== Caenorhabditis elegans CELE_F20D1.9 – Mitochondrial glutamate carrier 1 [Q93540] ==

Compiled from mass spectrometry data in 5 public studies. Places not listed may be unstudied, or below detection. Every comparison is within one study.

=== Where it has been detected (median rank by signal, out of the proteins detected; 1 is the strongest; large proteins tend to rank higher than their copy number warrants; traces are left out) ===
  young adult: #960 of 5400 (1 study)
  whole body: #1500 of 5100 (3 studies, 880 to 1700)
  dauer larva: #1500 of 3100 (1 study)
  larva: #1600 of 3300 (1 study)

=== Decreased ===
  day 5 vs day 1 of adulthood, wild type — whole adult C. elegans worms — 1.8× (n=4)
  day 15 vs day 1 of adulthood, wild type — whole adult C. elegans worms — 1.8× (n=4)